Paired mesoderm homeobox protein 2A (Phox2a) in Rattus norvegicus

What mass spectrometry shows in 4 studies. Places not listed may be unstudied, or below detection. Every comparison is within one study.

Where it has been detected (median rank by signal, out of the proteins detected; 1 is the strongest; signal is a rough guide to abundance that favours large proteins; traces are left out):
cultured neuronal cells — rank 1300 of 6300 (1 study)
PC12 cells — rank 1900 of 3600 (3 studies, 870 to 2000)

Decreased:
rat PC12 cells (total cell lysate); ATG5 knockout vs wild type: 1.5-fold (n=3)